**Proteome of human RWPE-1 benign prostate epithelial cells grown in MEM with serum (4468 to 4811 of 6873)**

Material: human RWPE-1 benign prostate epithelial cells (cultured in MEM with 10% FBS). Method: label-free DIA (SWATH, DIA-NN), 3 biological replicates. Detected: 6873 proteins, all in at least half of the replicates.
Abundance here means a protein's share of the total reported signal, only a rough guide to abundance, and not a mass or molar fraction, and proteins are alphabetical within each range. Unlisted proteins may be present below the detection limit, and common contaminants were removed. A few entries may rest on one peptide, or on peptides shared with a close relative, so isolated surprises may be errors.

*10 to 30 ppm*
AAMDC (Mth938 domain-containing protein) [Q9H7C9]; AAR2 (Protein AAR2 homolog) [Q9Y312]; ABL1 (Tyrosine-protein kinase ABL1) [P00519]; ACTR1B (Beta-centractin) [P42025]; ACTR5 (Actin-related protein 5) [Q9H9F9]; ADAM15 (Disintegrin and metalloproteinase domain-containing protein 15) [Q13444]; ADAM17 (Disintegrin and metalloproteinase domain-containing protein 17) [P78536]; ADAM9 (Disintegrin and metalloproteinase domain-containing protein 9) [Q13443]; ADD1 (Alpha-adducin) [P35611]; ADO (2-aminoethanethiol dioxygenase) [Q96SZ5].
AKAP17A (A-kinase anchor protein 17A) [Q02040]; AKT1 (RAC-alpha serine/threonine-protein kinase) [P31749]; ALG13 (UDP-N-acetylglucosamine transferase subunit ALG13) [Q9NP73]; AMPD3 (AMP deaminase 3) [Q01432]; ANKRD17 (Ankyrin repeat domain-containing protein 17) [O75179]; ANKS1A (Ankyrin repeat and SAM domain-containing protein 1A) [Q92625]; ANO10 (Anoctamin-10) [Q9NW15]; APLP2 (Amyloid beta precursor like protein 2) [Q06481]; APOBEC3C (DNA dC->dU-editing enzyme APOBEC-3C) [Q9NRW3]; ARIH2 (E3 ubiquitin-protein ligase ARIH2) [O95376].
ARL5B (ADP-ribosylation factor-like protein 5B) [Q96KC2]; ARL6IP4 (ADP-ribosylation factor-like protein 6-interacting protein 4) [Q66PJ3]; ARMH3 (Armadillo-like helical domain-containing protein 3) [Q5T2E6]; ARRB2 (Beta-arrestin-2) [P32121]; ASF1B (Histone chaperone ASF1B) [Q9NVP2]; ATG101 (Autophagy-related protein 101) [Q9BSB4]; ATG16L1 (Autophagy-related protein 16-1) [Q676U5]; ATP2C1 (Calcium-transporting ATPase type 2C member 1) [P98194]; AURKAIP1 (Small ribosomal subunit protein mS38) [Q9NWT8]; BCKDK (Branched-chain alpha-ketoacid dehydrogenase kinase) [O14874].
BCL9L (B-cell CLL/lymphoma 9-like protein) [Q86UU0]; BET1L (BET1-like protein) [Q9NYM9]; BLOC1S3 (Biogenesis of lysosome-related organelles complex 1 subunit 3) [Q6QNY0]; BSDC1 (BSD domain-containing protein 1) [Q9NW68]; C4orf33 (UPF0462 protein C4orf33) [Q8N1A6]; CABLES1 (CDK5 and ABL1 enzyme substrate 1) [Q8TDN4]; CACUL1 (CDK2-associated and cullin domain-containing protein 1) [Q86Y37]; CAMK1D (Calcium/calmodulin-dependent protein kinase type 1D) [Q8IU85]; CAMSAP3 (Calmodulin-regulated spectrin-associated protein 3) [Q9P1Y5]; CANT1 (Soluble calcium-activated nucleotidase 1) [Q8WVQ1].
CASP6 (Caspase-6) [P55212]; CCDC186 (Coiled-coil domain-containing protein 186) [Q7Z3E2]; CCNY (Cyclin-Y) [Q8ND76]; CDC42EP4 (Cdc42 effector protein 4) [Q9H3Q1]; CDK16 (Cyclin-dependent kinase 16) [Q00536]; CDS2 (Phosphatidate cytidylyltransferase 2) [O95674]; CENPF (Centromere protein F) [P49454]; CEP76 (Centrosomal protein of 76 kDa) [Q8TAP6]; CETN2 (Centrin-2) [P41208]; CHM (Rab proteins geranylgeranyltransferase component A 1) [P24386].
CHUK (Inhibitor of nuclear factor kappa-B kinase subunit alpha) [O15111]; CLDN4 (Claudin-4) [O14493]; CNOT10 (CCR4-NOT transcription complex subunit 10) [Q9H9A5]; CNOT6 (CCR4-NOT transcription complex subunit 6) [Q9ULM6]; COMMD7 (COMM domain-containing protein 7) [Q86VX2]; CPSF4 (Cleavage and polyadenylation specificity factor subunit 4) [O95639]; CROCC (Rootletin) [Q5TZA2]; CST3 (Cystatin-C) [P01034]; CTDNEP1 (CTD nuclear envelope phosphatase 1) [O95476]; CYFIP2 (Cytoplasmic FMR1-interacting protein 2) [Q96F07].
CYSTM1 (Cysteine-rich and transmembrane domain-containing protein 1) [Q9H1C7]; DAXX (Death domain-associated protein 6) [Q9UER7]; DCAF6 (DDB1- and CUL4-associated factor 6) [Q58WW2]; DCTN5 (Dynactin subunit 5) [Q9BTE1]; DDX28 (Probable ATP-dependent RNA helicase DDX28) [Q9NUL7]; DDX55 (ATP-dependent RNA helicase DDX55) [Q8NHQ9]; DHRS3 (Short-chain dehydrogenase/reductase 3) [O75911]; DHX34 (Probable ATP-dependent RNA helicase DHX34) [Q14147]; DHX37 (Probable ATP-dependent RNA helicase DHX37) [Q8IY37]; DLG5 (Disks large homolog 5) [Q8TDM6].
DLGAP5 (Disks large-associated protein 5) [Q15398]; DNAH9 (Dynein axonemal heavy chain 9) [Q9NYC9]; DNAJC1 (DnaJ homolog subfamily C member 1) [Q96KC8]; DNMBP (Dynamin-binding protein) [Q6XZF7]; DOCK7 (Dedicator of cytokinesis protein 7) [Q96N67]; DPH2 (2-(3-amino-3-carboxypropyl)histidine synthase subunit 2) [Q9BQC3]; DPM3 (Dolichol-phosphate mannosyltransferase subunit 3) [Q9P2X0]; DPP4 (Dipeptidyl peptidase 4) [P27487]; DTNB (Dystrobrevin beta) [O60941]; DVL3 (Segment polarity protein dishevelled homolog DVL-3) [Q92997].
DYNLT1 (Dynein light chain Tctex-type 1) [P63172]; EED (Polycomb protein EED) [O75530]; EFEMP1 (EGF-containing fibulin-like extracellular matrix protein 1) [Q12805]; ELOVL1 (Very long chain fatty acid elongase 1) [Q9BW60]; ELOVL5 (Very long chain fatty acid elongase 5) [Q9NYP7]; EMB (Embigin) [Q6PCB8]; EPB41L5 (Band 4.1-like protein 5) [Q9HCM4]; EPHX2 (Bifunctional epoxide hydrolase 2) [P34913]; EPM2AIP1 (EPM2A-interacting protein 1) [Q7L775]; EPS8L1 (Epidermal growth factor receptor kinase substrate 8-like protein 1) [Q8TE68].
ERCC6 (DNA excision repair protein ERCC-6) [Q03468]; EXD2 (Exonuclease 3'-5' domain-containing protein 2) [Q9NVH0]; EXOC6 (Exocyst complex component 6) [Q8TAG9]; EYA3 (Protein phosphatase EYA3) [Q99504]; FADS3 (Fatty acid desaturase 3) [Q9Y5Q0]; FAM111B (Serine protease FAM111B) [Q6SJ93]; FAM114A1 (Protein NOXP20) [Q8IWE2]; FBXL20 (F-box/LRR-repeat protein 20) [Q96IG2]; FBXO30 (F-box only protein 30) [Q8TB52]; FBXO38 (F-box only protein 38) [Q6PIJ6].
FBXW9 (F-box/WD repeat-containing protein 9) [Q5XUX1]; FDX2 (Ferredoxin-2, mitochondrial) [Q6P4F2]; FEM1B (Protein fem-1 homolog B) [Q9UK73]; FGD4 (FYVE, RhoGEF and PH domain-containing protein 4) [Q96M96]; FHIP1A (FHF complex subunit HOOK-interacting protein 1A) [Q05DH4]; FKBP11 (Peptidyl-prolyl cis-trans isomerase FKBP11) [Q9NYL4]; FLOT2 (Flotillin-2) [Q14254]; FLRT3 (Leucine-rich repeat transmembrane protein FLRT3) [Q9NZU0]; FOCAD (Focadhesin) [Q5VW36]; FOSL2 (Fos-related antigen 2) [P15408].
FOXK2 (Forkhead box protein K2) [Q01167]; FRA10AC1 (Protein FRA10AC1) [Q70Z53]; FRMD6 (FERM domain-containing protein 6) [Q96NE9]; FZD6 (Frizzled-6) [O60353]; GAA (Lysosomal alpha-glucosidase) [P10253]; GABARAPL1 (Gamma-aminobutyric acid receptor-associated protein-like 1) [Q9H0R8]; GEMIN6 (Gem-associated protein 6) [Q8WXD5]; GFER (FAD-linked sulfhydryl oxidase ALR) [P55789]; GFOD2 (Glucose-fructose oxidoreductase domain-containing protein 2) [Q3B7J2]; GINS3 (DNA replication complex GINS protein PSF3) [Q9BRX5].
GLA (Alpha-galactosidase A) [P06280]; GLRX2 (Glutaredoxin-2, mitochondrial) [Q9NS18]; GOLGA5 (Golgin subfamily A member 5) [Q8TBA6]; GPATCH4 (G patch domain-containing protein 4) [Q5T3I0]; GTF2E1 (General transcription factor IIE subunit 1) [P29083]; GTPBP3 (5-taurinomethyluridine-[tRNA] synthase subunit GTPB3, mitochondrial) [Q969Y2]; HAUS1 (HAUS augmin-like complex subunit 1) [Q96CS2]; HDAC3 (Histone deacetylase 3) [O15379]; HDAC7 (Histone deacetylase 7) [Q8WUI4]; HGFAC (Hepatocyte growth factor activator serine protease) [Q04756].
HLTF (Helicase-like transcription factor) [Q14527]; HMGN5 (High mobility group nucleosome-binding domain-containing protein 5) [P82970]; IFITM3 (Interferon-induced transmembrane protein 3) [Q01628]; IGF1R (Insulin-like growth factor 1 receptor) [P08069]; INPPL1 (Phosphatidylinositol 3,4,5-trisphosphate 5-phosphatase 2) [O15357]; INTS12 (Integrator complex subunit 12) [Q96CB8]; INTS14 (Integrator complex subunit 14) [Q96SY0]; INTS2 (Integrator complex subunit 2) [Q9H0H0]; INTS9 (Integrator complex subunit 9) [Q9NV88]; ITPK1 (Inositol-tetrakisphosphate 1-kinase) [Q13572].
KCNAB2 (Voltage-gated potassium channel subunit beta-2) [Q13303]; KCTD10 (BTB/POZ domain-containing adapter for CUL3-mediated RhoA degradation protein 3) [Q9H3F6]; KCTD5 (BTB/POZ domain-containing protein KCTD5) [Q9NXV2]; KIF1C (Kinesin-like protein KIF1C) [O43896]; KIF21A (Kinesin-like protein KIF21A) [Q7Z4S6]; KIF3A (Kinesin-like protein KIF3A) [Q9Y496]; KIFAP3 (Kinesin-associated protein 3) [Q92845]; KIN (DNA/RNA-binding protein KIN17) [O60870]; KLC4 (Kinesin light chain 4) [Q9NSK0]; KLHDC4 (Kelch domain-containing protein 4) [Q8TBB5].
KNTC1 (Kinetochore-associated protein 1) [P50748]; LAGE3 (EKC/KEOPS complex subunit LAGE3) [Q14657]; LAMA3 (Laminin subunit alpha-3) [Q16787]; LCMT2 (tRNA wybutosine-synthesizing protein 4) [O60294]; LDAH (Lipid droplet-associated hydrolase) [Q9H6V9]; LGMN (Legumain) [Q99538]; LIMD1 (LIM domain-containing protein 1) [Q9UGP4]; MAFG (Transcription factor MafG) [O15525]; MAN1A2 (Mannosyl-oligosaccharide 1,2-alpha-mannosidase IB) [O60476]; MANEA (Glycoprotein endo-alpha-1,2-mannosidase) [Q5SRI9].
MAU2 (MAU2 chromatid cohesion factor homolog) [Q9Y6X3]; MDN1 (Midasin) [Q9NU22]; MDP1 (Magnesium-dependent phosphatase 1) [Q86V88]; MECP2 (Methyl-CpG-binding protein 2) [P51608]; MED16 (Mediator of RNA polymerase II transcription subunit 16) [Q9Y2X0]; METTL2B (tRNA N(3)-cytidine methyltransferase METTL2B) [Q6P1Q9]; MGLL (Monoglyceride lipase) [Q99685]; MLH1 (DNA mismatch repair protein Mlh1) [P40692]; MORC2 (ATPase MORC2) [Q9Y6X9]; MPG (DNA-3-methyladenine glycosylase) [P29372].
MRPS18C (Small ribosomal subunit protein bS18m) [Q9Y3D5]; MSRB3 (Methionine-R-sulfoxide reductase B3) [Q8IXL7]; MT-ND4 (NADH-ubiquinone oxidoreductase chain 4) [P03905]; MTERF1 (Transcription termination factor 1, mitochondrial) [Q99551]; MTIF3 (Translation initiation factor IF-3, mitochondrial) [Q9H2K0]; MTMR6 (Phosphatidylinositol-3,5-bisphosphate 3-phosphatase MTMR6) [Q9Y217]; MTO1 (5-taurinomethyluridine-[tRNA] synthase subunit MTO1, mitochondrial) [Q9Y2Z2]; MTRR (Methionine synthase reductase) [Q9UBK8]; MUL1 (Mitochondrial ubiquitin ligase activator of NFKB 1) [Q969V5]; MYO5B (Unconventional myosin-Vb) [Q9ULV0].
NAA20 (N-alpha-acetyltransferase 20) [P61599]; NAT1 (Arylamine N-acetyltransferase 1) [P18440]; NBEA (Neurobeachin) [Q8NFP9]; NCAPG (Condensin complex subunit 3) [Q9BPX3]; NCAPG2 (Condensin-2 complex subunit G2) [Q86XI2]; NCAPH (Condensin complex subunit 2) [Q15003]; NCDN (Neurochondrin) [Q9UBB6]; NDFIP1 (NEDD4 family-interacting protein 1) [Q9BT67]; NDFIP2 (NEDD4 family-interacting protein 2) [Q9NV92]; NDUFAF6 (NADH dehydrogenase (ubiquinone) complex I, assembly factor 6) [Q330K2].
NEMP1 (Nuclear envelope integral membrane protein 1) [O14524]; NEPRO (Nucleolus and neural progenitor protein) [Q6NW34]; NTHL1 (Endonuclease III-like protein 1) [P78549]; NUDT1 (Oxidized purine nucleoside triphosphate hydrolase) [P36639]; NUDT4 (Diphosphoinositol polyphosphate phosphohydrolase 2) [Q9NZJ9]; ORC4 (Origin recognition complex subunit 4) [O43929]; ORMDL3 (ORM1-like protein 3) [Q8N138]; OSBPL5 (Oxysterol-binding protein-related protein 5) [Q9H0X9]; P3H1 (Prolyl 3-hydroxylase 1) [Q32P28]; PAFAH2 (Platelet-activating factor acetylhydrolase 2, cytoplasmic) [Q99487].
PALS2 (Protein PALS2) [Q9NZW5]; PANK2 (Pantothenate kinase 2, mitochondrial) [Q9BZ23]; PARL (Presenilin-associated rhomboid-like protein, mitochondrial) [Q9H300]; PARP2 (Poly [ADP-ribose] polymerase 2) [Q9UGN5]; PBX1 (Pre-B-cell leukemia transcription factor 1) [P40424]; PBXIP1 (Pre-B-cell leukemia transcription factor-interacting protein 1) [Q96AQ6]; PDK1 ([Pyruvate dehydrogenase (acetyl-transferring)] kinase isozyme 1, mitochondrial) [Q15118]; PDRG1 (p53 and DNA damage-regulated protein 1) [Q9NUG6]; PEG10 (Retrotransposon-derived protein PEG10) [Q86TG7]; PEX3 (Peroxisomal biogenesis factor 3) [P56589].
PFDN1 (Prefoldin subunit 1) [O60925]; PHKG2 (Phosphorylase b kinase gamma catalytic chain, liver/testis isoform) [P15735]; PHLDB1 (Pleckstrin homology-like domain family B member 1) [Q86UU1]; PIEZO1 (Piezo-type mechanosensitive ion channel component 1) [Q92508]; PIK3R1 (Phosphatidylinositol 3-kinase regulatory subunit alpha) [P27986]; PISD (Phosphatidylserine decarboxylase proenzyme, mitochondrial) [Q9UG56]; PLXNA1 (Plexin-A1) [Q9UIW2]; POLA2 (DNA polymerase alpha subunit B) [Q14181]; POLR1B (DNA-directed RNA polymerase I subunit RPA2) [Q9H9Y6]; POLR3F (DNA-directed RNA polymerase III subunit RPC6) [Q9H1D9].
POLRMT (DNA-directed RNA polymerase, mitochondrial) [O00411]; PPOX (Protoporphyrinogen oxidase) [P50336]; PPP1R18 (Phostensin) [Q6NYC8]; PPP3CB (Serine/threonine-protein phosphatase 2B catalytic subunit beta isoform) [P16298]; PPP6R2 (Serine/threonine-protein phosphatase 6 regulatory subunit 2) [O75170]; PTAR1 (Protein prenyltransferase alpha subunit repeat-containing protein 1) [Q7Z6K3]; PTRH1 (Peptidyl-tRNA hydrolase) [Q86Y79]; PUM2 (Pumilio homolog 2) [Q8TB72]; RAB43 (Ras-related protein Rab-43) [Q86YS6]; RABGEF1 (Rab5 GDP/GTP exchange factor) [Q9UJ41].
RAC2 (Ras-related C3 botulinum toxin substrate 2) [P15153]; RAC3 (Ras-related C3 botulinum toxin substrate 3) [P60763]; RACGAP1 (Rac GTPase-activating protein 1) [Q9H0H5]; RAET1L/RAET1G/ULBP2 (UL16-binding protein 6) [Q5VY80]; RAP2C (Ras-related protein Rap-2c) [Q9Y3L5]; RASA1 (Ras GTPase-activating protein 1) [P20936]; RBFOX2 (RNA binding protein fox-1 homolog 2) [O43251]; RBM12B (RNA-binding protein 12B) [Q8IXT5]; RBMX2 (RNA-binding motif protein, X-linked 2) [Q9Y388]; RCC1L (RCC1-like G exchanging factor-like protein) [Q96I51].
RECQL5 (ATP-dependent DNA helicase Q5) [O94762]; RFX2 (DNA-binding protein RFX2) [P48378]; RHPN2 (Rhophilin-2) [Q8IUC4]; RLIG1 (RNA ligase 1) [Q8N999]; RNF169 (E3 ubiquitin-protein ligase RNF169) [Q8NCN4]; RPF1 (Ribosome production factor 1) [Q9H9Y2]; RPL22L1 (Ribosomal protein eL22-like) [Q6P5R6]; RPS6KB2 (Ribosomal protein S6 kinase beta-2) [Q9UBS0]; RPTOR (Regulatory-associated protein of mTOR) [Q8N122]; S100A8 (Protein S100-A8) [P05109].
SCAMP1 (Secretory carrier-associated membrane protein 1) [O15126]; SDCBP2 (Syntenin-2) [Q9H190]; SEC11C (Signal peptidase complex catalytic subunit SEC11C) [Q9BY50]; SEC22A (Vesicle-trafficking protein SEC22a) [Q96IW7]; SEC24D (Protein transport protein Sec24D) [O94855]; SERINC3 (Serine incorporator 3) [Q13530]; SERPINB2 (Plasminogen activator inhibitor 2) [P05120]; SH3BP1 (SH3 domain-binding protein 1) [Q9Y3L3]; SH3PXD2A (SH3 and PX domain-containing protein 2A) [Q5TCZ1]; SIRT2 (NAD-dependent protein deacetylase sirtuin-2) [Q8IXJ6].
SLC12A7 (Solute carrier family 12 member 7) [Q9Y666]; SLC25A40 (Mitochondrial glutathione transporter SLC25A40) [Q8TBP6]; SLC25A46 (Mitochondrial outer membrane protein SLC25A46) [Q96AG3]; SLC30A1 (Proton-coupled zinc antiporter SLC30A1) [Q9Y6M5]; SLC30A9 (Proton-coupled zinc antiporter SLC30A9, mitochondrial) [Q6PML9]; SLC6A9 (Sodium- and chloride-dependent glycine transporter 1) [P48067]; SLC9A6 (Sodium/hydrogen exchanger 6) [Q92581]; SLFN13 (Schlafen family member 13) [Q68D06]; SLMAP (Sarcolemmal membrane-associated protein) [Q14BN4]; SMAD3 (Mothers against decapentaplegic homolog 3) [P84022].
SMAD4 (Mothers against decapentaplegic homolog 4) [Q13485]; SMARCA1 (SWI/SNF-related matrix-associated actin-dependent regulator of chromatin subfamily A member 1) [P28370]; SMG7 (Nonsense-mediated mRNA decay factor SMG7) [Q92540]; SMG8 (Nonsense-mediated mRNA decay factor SMG8) [Q8ND04]; SMPD1 (Sphingomyelin phosphodiesterase) [P17405]; SNAP29 (Synaptosomal-associated protein 29) [O95721]; SNAPIN (SNARE-associated protein Snapin) [O95295]; SNX11 (Sorting nexin-11) [Q9Y5W9]; SOS1 (Son of sevenless homolog 1) [Q07889]; SPG21 (Maspardin) [Q9NZD8].
SPRED1 (Sprouty-related, EVH1 domain-containing protein 1) [Q7Z699]; SRCAP (Helicase SRCAP) [Q6ZRS2]; SRPK2 (SRSF protein kinase 2) [P78362]; SSX2IP (Afadin- and alpha-actinin-binding protein) [Q9Y2D8]; STARD5 (StAR-related lipid transfer protein 5) [Q9NSY2]; STAT2 (Signal transducer and activator of transcription 2) [P52630]; STEAP3 (Metalloreductase STEAP3) [Q658P3]; STK4 (Serine/threonine-protein kinase 4) [Q13043]; STRN4 (Striatin-4) [Q9NRL3]; SULF2 (Extracellular sulfatase Sulf-2) [Q8IWU5].
SUZ12 (Polycomb protein SUZ12) [Q15022]; TAB1 (TGF-beta-activated kinase 1 and MAP3K7-binding protein 1) [Q15750]; TAF4 (Transcription initiation factor TFIID subunit 4) [O00268]; TAF6 (Transcription initiation factor TFIID subunit 6) [P49848]; TAOK1 (Serine/threonine-protein kinase TAO1) [Q7L7X3]; TATDN3 (Deoxyribonuclease TATDN3) [Q17R31]; TBC1D10A (TBC1 domain family member 10A) [Q9BXI6]; TBC1D13 (TBC1 domain family member 13) [Q9NVG8]; TBCE (Tubulin-specific chaperone E) [Q15813]; TDRKH (Tudor and KH domain-containing protein) [Q9Y2W6].
TEFM (Transcription elongation factor, mitochondrial) [Q96QE5]; TERF2 (Telomeric repeat-binding factor 2) [Q15554]; TGFBRAP1 (Transforming growth factor-beta receptor-associated protein 1) [Q8WUH2]; THEM4 (Acyl-coenzyme A thioesterase THEM4) [Q5T1C6]; TMEM168 (Transmembrane protein 168) [Q9H0V1]; TMEM181 (Transmembrane protein 181) [Q9P2C4]; TMEM184C (Transmembrane protein 184C) [Q9NVA4]; TMEM185B (Transmembrane protein 185B) [Q9H7F4]; TNS3 (Tensin-3) [Q68CZ2]; TRAF6 (TNF receptor-associated factor 6) [Q9Y4K3].
TREX1 (Three-prime repair exonuclease 1) [Q9NSU2]; TRIM32 (E3 ubiquitin-protein ligase TRIM32) [Q13049]; TRRAP (Transformation/transcription domain-associated protein) [Q9Y4A5]; TTC28 (Tetratricopeptide repeat protein 28) [Q96AY4]; TTC9C (Tetratricopeptide repeat protein 9C) [Q8N5M4]; TYW5 (tRNA wybutosine-synthesizing protein 5) [A2RUC4]; UACA (Uveal autoantigen with coiled-coil domains and ankyrin repeats) [Q9BZF9]; UBAC1 (Ubiquitin-associated domain-containing protein 1) [Q9BSL1]; UBE3C (Ubiquitin-protein ligase E3C) [Q15386]; UBL3 (Ubiquitin-like protein 3) [O95164].
UCKL1 (Uridine-cytidine kinase-like 1) [Q9NWZ5]; UPK3BL1/UPK3BL2 (Uroplakin-3b-like protein 1) [B0FP48]; URM1 (Ubiquitin-related modifier 1) [Q9BTM9]; VANGL1 (Vang-like protein 1) [Q8TAA9]; VIPAS39 (Spermatogenesis-defective protein 39 homolog) [Q9H9C1]; VPS50 (Syndetin) [Q96JG6]; WDFY1 (WD repeat and FYVE domain-containing protein 1) [Q8IWB7]; WDR13 (WD repeat-containing protein 13) [Q9H1Z4]; WDR48 (WD repeat-containing protein 48) [Q8TAF3]; WDR6 (tRNA (34-2'-O)-methyltransferase regulator WDR6) [Q9NNW5].
WRAP53 (Telomerase Cajal body protein 1) [Q9BUR4]; YEATS4 (YEATS domain-containing protein 4) [O95619]; YIPF6 (Protein YIPF6) [Q96EC8]; YOD1 (Ubiquitin thioesterase OTU1) [Q5VVQ6]; ZC3H12B (Probable ribonuclease ZC3H12B) [Q5HYM0]; ZC3H18 (Zinc finger CCCH domain-containing protein 18) [Q86VM9]; ZC3HC1 (Zinc finger C3HC-type protein 1) [Q86WB0]; ZDHHC5 (Palmitoyltransferase ZDHHC5) [Q9C0B5]; ZER1 (Protein zer-1 homolog) [Q7Z7L7]; ZFYVE16 (Zinc finger FYVE domain-containing protein 16) [Q7Z3T8].
ZNF148 (Zinc finger protein 148) [Q9UQR1]; ZNF326 (DBIRD complex subunit ZNF326) [Q5BKZ1]; ZNHIT2 (Zinc finger HIT domain-containing protein 2) [Q9UHR6]; ZWILCH (Protein zwilch homolog) [Q9H900].